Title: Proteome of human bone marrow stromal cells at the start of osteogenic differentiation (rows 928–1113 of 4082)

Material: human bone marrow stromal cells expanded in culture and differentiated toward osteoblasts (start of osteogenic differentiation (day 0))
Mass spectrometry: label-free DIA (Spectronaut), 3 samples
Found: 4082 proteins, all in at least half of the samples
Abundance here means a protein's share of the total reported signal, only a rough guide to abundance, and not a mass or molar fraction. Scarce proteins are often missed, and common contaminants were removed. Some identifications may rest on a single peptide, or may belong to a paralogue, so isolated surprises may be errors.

symbol,protein id,description,share (%)
DLAT,P10515,"Dihydrolipoyllysine-residue acetyltransferase component of pyruvate dehydrogenase complex, mitochondrial",0.015
AP3B1,O00203,AP-3 complex subunit beta-1,0.015
STMN1,P16949,Stathmin,0.015
ABCF1,Q8NE71,ATP-binding cassette sub-family F member 1,0.015
BCLAF1,Q9NYF8,Bcl-2-associated transcription factor 1,0.015
LARP1,Q6PKG0,La-related protein 1,0.015
EIF3H,O15372,Eukaryotic translation initiation factor 3 subunit H,0.015
LNPK,Q9C0E8,Endoplasmic reticulum junction formation protein lunapark,0.015
PLCB3,Q01970,"1-phosphatidylinositol 4,5-bisphosphate phosphodiesterase beta-3",0.015
EIF3E,P60228,Eukaryotic translation initiation factor 3 subunit E,0.015
TNKS1BP1,Q9C0C2,182 kDa tankyrase-1-binding protein,0.015
PSMA2,P25787,Proteasome subunit alpha type-2,0.015
AP3D1,O14617,AP-3 complex subunit delta-1,0.015
EFHD2,Q96C19,EF-hand domain-containing protein D2,0.015
COG4,Q9H9E3,Conserved oligomeric Golgi complex subunit 4,0.015
SUGT1,Q9Y2Z0,Protein SGT1 homolog,0.015
GSTM3,P21266,Glutathione S-transferase Mu 3,0.015
PRMT5,O14744,Protein arginine N-methyltransferase 5,0.015
SCCPDH,Q8NBX0,Saccharopine dehydrogenase-like oxidoreductase,0.015
CSNK2A1/CSNK2A3,P68400,Casein kinase II subunit alpha,0.015
EPDR1,Q9UM22,Mammalian ependymin-related protein 1,0.015
RASA1,P20936,Ras GTPase-activating protein 1,0.015
EMILIN1,Q9Y6C2,EMILIN-1,0.015
API5,Q9BZZ5,Apoptosis inhibitor 5,0.015
PRPH,P41219,Peripherin,0.015
SLC12A4,Q9UP95,Solute carrier family 12 member 4,0.015
EIF3J,O75822,Eukaryotic translation initiation factor 3 subunit J,0.015
DLD,P09622,"Dihydrolipoyl dehydrogenase, mitochondrial",0.015
RPA2,P15927,Replication protein A 32 kDa subunit,0.015
AMPD2,Q01433,AMP deaminase 2,0.015
GLRX3,O76003,Glutaredoxin-3,0.015
CYP1B1,Q16678,Cytochrome P450 1B1,0.014
POGLUT3,Q7Z4H8,Protein O-glucosyltransferase 3,0.014
TRIM28,Q13263,Transcription intermediary factor 1-beta,0.014
RAI14,Q9P0K7,Ankycorbin,0.014
SHPRH,Q149N8,E3 ubiquitin-protein ligase SHPRH,0.014
SULT1A2,P50226,Sulfotransferase 1A2,0.014
AIFM1,O95831,"Apoptosis-inducing factor 1, mitochondrial",0.014
SEC62,Q99442,Translocation protein SEC62,0.014
POFUT2,Q9Y2G5,GDP-fucose protein O-fucosyltransferase 2,0.014
MARS1,P56192,"Methionine--tRNA ligase, cytoplasmic",0.014
SERPINB8,P50452,Serpin B8,0.014
MAPRE1,Q15691,Microtubule-associated protein RP/EB family member 1,0.014
SH3PXD2B,A1X283,SH3 and PX domain-containing protein 2B,0.014
ATXN2L,Q8WWM7,Ataxin-2-like protein,0.014
PSMD6,Q15008,26S proteasome non-ATPase regulatory subunit 6,0.014
CUL4B,Q13620,Cullin-4B,0.014
GNAI2,P04899,Guanine nucleotide-binding protein G(i) subunit alpha-2,0.014
SERPINE1,P05121,Plasminogen activator inhibitor 1,0.014
UBR4,Q5T4S7,E3 ubiquitin-protein ligase UBR4,0.014
C11orf68,Q9H3H3,UPF0696 protein C11orf68,0.014
GOPC,Q9HD26,Golgi-associated PDZ and coiled-coil motif-containing protein,0.014
STX7,O15400,Syntaxin-7,0.014
TNC,P24821,Tenascin,0.014
SERBP1,Q8NC51,SERPINE1 mRNA-binding protein 1,0.014
TM9SF4,Q92544,Transmembrane 9 superfamily member 4,0.014
DDAH2,O95865,Putative hydrolase DDAH2,0.014
HDAC2,Q92769,Histone deacetylase 2,0.014
IGF2R,P11717,Cation-independent mannose-6-phosphate receptor,0.014
MXRA7,K7EQX8,Matrix remodeling associated 7,0.014
CTPS1,P17812,CTP synthase 1,0.014
FKBP4,Q02790,Peptidyl-prolyl cis-trans isomerase FKBP4,0.014
DNAJA2,O60884,DnaJ homolog subfamily A member 2,0.014
NRDC,O43847,Nardilysin,0.014
AIMP1,Q12904,Aminoacyl tRNA synthase complex-interacting multifunctional protein 1,0.014
TNS1,A0A2R8Y4T1,Tensin-1,0.014
HNRNPH3,P31942,Heterogeneous nuclear ribonucleoprotein H3,0.014
SSRP1,Q08945,FACT complex subunit SSRP1,0.014
ZMPSTE24,O75844,CAAX prenyl protease 1 homolog,0.014
ARL1,P40616,ADP-ribosylation factor-like protein 1,0.014
AHSA1,O95433,Activator of 90 kDa heat shock protein ATPase homolog 1,0.014
MT-ATP6,P00846,ATP synthase F(0) complex subunit a,0.014
RTN3,O95197,Reticulon-3,0.014
SNTB2,Q13425,Beta-2-syntrophin,0.014
SLC25A1,P53007,"Tricarboxylate transport protein, mitochondrial",0.014
MGAT2,Q10469,"Alpha-1,6-mannosyl-glycoprotein 2-beta-N-acetylglucosaminyltransferase",0.014
ESYT2,A0FGR8,Extended synaptotagmin-2,0.014
HNRNPA0,Q13151,Heterogeneous nuclear ribonucleoprotein A0,0.014
ROCK1,Q13464,Rho-associated protein kinase 1,0.014
CALM1/CALM2/CALM3,P0DP23,Calmodulin-1,0.014
SNRNP200,O75643,U5 small nuclear ribonucleoprotein 200 kDa helicase,0.014
LAMC1,P11047,Laminin subunit gamma-1,0.014
SDAD1,Q9NVU7,Protein SDA1 homolog,0.014
PSMB6,P28072,Proteasome subunit beta type-6,0.014
ADPRS,Q9NX46,ADP-ribosylhydrolase ARH3,0.014
UBAP2L,Q14157,Ubiquitin-associated protein 2-like,0.014
MCTS1,Q9ULC4,Malignant T-cell-amplified sequence 1,0.014
RBM25,P49756,RNA-binding protein 25,0.014
RAB13,P51153,Ras-related protein Rab-13,0.014
DDR2,Q16832,Discoidin domain-containing receptor 2,0.013
EIF4A2,Q14240,Eukaryotic initiation factor 4A-II,0.013
PMM2,O15305,Phosphomannomutase 2,0.013
POSTN,Q15063,Periostin,0.013
KPNA4,O00629,Importin subunit alpha-3,0.013
SEPTIN11,Q9NVA2,Septin-11,0.013
DAZAP1,Q96EP5,DAZ-associated protein 1,0.013
AP1B1,Q10567,AP-1 complex subunit beta-1,0.013
VASN,Q6EMK4,Vasorin,0.013
VKORC1,Q9BQB6,Vitamin K epoxide reductase complex subunit 1,0.013
ECPAS,Q5VYK3,Proteasome adapter and scaffold protein ECM29,0.013
SCYL1,Q96KG9,N-terminal kinase-like protein,0.013
SRPRA,P08240,Signal recognition particle receptor subunit alpha,0.013
HGS,O14964,Hepatocyte growth factor-regulated tyrosine kinase substrate,0.013
CEPT1,Q9Y6K0,Choline/ethanolaminephosphotransferase 1,0.013
NSDHL,Q15738,"Sterol-4-alpha-carboxylate 3-dehydrogenase, decarboxylating",0.013
USP9X,Q93008,Ubiquitin carboxyl-terminal hydrolase 9X,0.013
NLN,Q9BYT8,"Neurolysin, mitochondrial",0.013
UQCRC2,P22695,"Cytochrome b-c1 complex subunit 2, mitochondrial",0.013
LXN,Q9BS40,Latexin,0.013
RAP1GDS1,P52306,Rap1 GTPase-GDP dissociation stimulator 1,0.013
ERLIN2,O94905,Erlin-2,0.013
TBCB,Q99426,Tubulin-folding cofactor B,0.013
ERAP1,Q9NZ08,Endoplasmic reticulum aminopeptidase 1,0.013
ACO2,Q99798,"Aconitate hydratase, mitochondrial",0.013
HUWE1,Q7Z6Z7,E3 ubiquitin-protein ligase HUWE1,0.013
MXRA8,Q9BRK3,Matrix remodeling-associated protein 8,0.013
ACP2,P11117,Lysosomal acid phosphatase,0.013
PURA,Q00577,Transcriptional activator protein Pur-alpha,0.013
COPS2,P61201,COP9 signalosome complex subunit 2,0.013
PYCR1,P32322,"Pyrroline-5-carboxylate reductase 1, mitochondrial",0.013
GFUS,Q13630,GDP-L-fucose synthase,0.013
NCKAP1,Q9Y2A7,Nck-associated protein 1,0.013
COL5A2,P05997,Collagen alpha-2(V) chain,0.013
TIA1,P31483,Cytotoxic granule associated RNA binding protein TIA1,0.013
LANCL1,O43813,Glutathione S-transferase LANCL1,0.013
RAB14,P61106,Ras-related protein Rab-14,0.013
TGFBI,Q15582,Transforming growth factor-beta-induced protein ig-h3,0.013
DYNC1LI2,O43237,Cytoplasmic dynein 1 light intermediate chain 2,0.013
ACIN1,S4R3H4,Apoptotic chromatin condensation inducer 1,0.013
TMOD3,Q9NYL9,Tropomodulin-3,0.013
PYGL,P06737,"Glycogen phosphorylase, liver form",0.013
GLG1,Q92896,Golgi apparatus protein 1,0.013
TXNDC17,Q9BRA2,Thioredoxin domain-containing protein 17,0.013
RPL36,Q9Y3U8,Large ribosomal subunit protein eL36,0.013
LTA4H,P09960,Leukotriene A-4 hydrolase,0.013
CDC5L,Q99459,Cell division cycle 5-like protein,0.013
NCLN,Q969V3,BOS complex subunit NCLN,0.013
SLC25A13,Q9UJS0,"Electrogenic aspartate/glutamate antiporter SLC25A13, mitochondrial",0.013
PPME1,Q9Y570,Protein phosphatase methylesterase 1,0.013
GSR,P00390,"Glutathione reductase, mitochondrial",0.013
SCFD1,Q8WVM8,Sec1 family domain-containing protein 1,0.013
PABPN1,Q86U42,Polyadenylate-binding protein 2,0.013
KDELR3,O43731,ER lumen protein-retaining receptor 3,0.013
ABCB11,O95342,Bile salt export pump,0.013
VDAC3,Q9Y277,Non-selective voltage-gated ion channel VDAC3,0.013
NAP1L1,P55209,Nucleosome assembly protein 1-like 1,0.013
PRCP,P42785,Lysosomal Pro-X carboxypeptidase,0.013
CRYZ,Q08257,Quinone oxidoreductase,0.013
GOLGA3,Q08378,Golgin subfamily A member 3,0.013
TBC1D15,Q8TC07,TBC1 domain family member 15,0.013
PSMB2,P49721,Proteasome subunit beta type-2,0.012
HEATR1,Q9H583,HEAT repeat-containing protein 1,0.012
ROCK2,O75116,Rho-associated protein kinase 2,0.012
EIF2A,Q9BY44,Eukaryotic translation initiation factor 2A,0.012
ARHGDIB,P52566,Rho GDP-dissociation inhibitor 2,0.012
ARHGEF2,Q92974,Rho guanine nucleotide exchange factor 2,0.012
HACD3,Q9P035,Very-long-chain (3R)-3-hydroxyacyl-CoA dehydratase 3,0.012
SARNP,P82979,SAP domain-containing ribonucleoprotein,0.012
UBA2,Q9UBT2,SUMO-activating enzyme subunit 2,0.012
TMEM33,P57088,Transmembrane protein 33,0.012
SNX6,Q9UNH7,Sorting nexin-6,0.012
CDC42,P60953,Cell division control protein 42 homolog,0.012
CARS1,P49589,"Cysteine--tRNA ligase, cytoplasmic",0.012
CCAR2,Q8N163,Cell cycle and apoptosis regulator protein 2,0.012
PGM2,Q96G03,Phosphopentomutase,0.012
S100A13,Q99584,Protein S100-A13,0.012
DDX21,Q9NR30,Nucleolar RNA helicase 2,0.012
STOM,P27105,Stomatin,0.012
GSTK1,Q9Y2Q3,Glutathione S-transferase kappa 1,0.012
GPX1,P07203,Glutathione peroxidase 1,0.012
WDR12,Q9GZL7,Ribosome biogenesis protein WDR12,0.012
TES,Q9UGI8,Testin,0.012
EIF3I,Q13347,Eukaryotic translation initiation factor 3 subunit I,0.012
CKAP5,Q14008,Cytoskeleton-associated protein 5,0.012
PACSIN2,Q9UNF0,Protein kinase C and casein kinase substrate in neurons protein 2,0.012
ARL3,P36405,ADP-ribosylation factor-like protein 3,0.012
SEC24A,O95486,Protein transport protein Sec24A,0.012
SRP54,P61011,Signal recognition particle subunit SRP54,0.012
NR1I3,Q14994,Nuclear receptor subfamily 1 group I member 3,0.012
NAMPT,P43490,Nicotinamide phosphoribosyltransferase,0.012
STOML2,Q9UJZ1,"Stomatin-like protein 2, mitochondrial",0.012
HDGF,P51858,Hepatoma-derived growth factor,0.012
HMGB1,P09429,High mobility group protein B1,0.012
SULF1,Q8IWU6,Extracellular sulfatase Sulf-1,0.012
ATP6V1C1,P21283,V-type proton ATPase subunit C 1,0.012
CSPG4,Q6UVK1,Chondroitin sulfate proteoglycan 4,0.012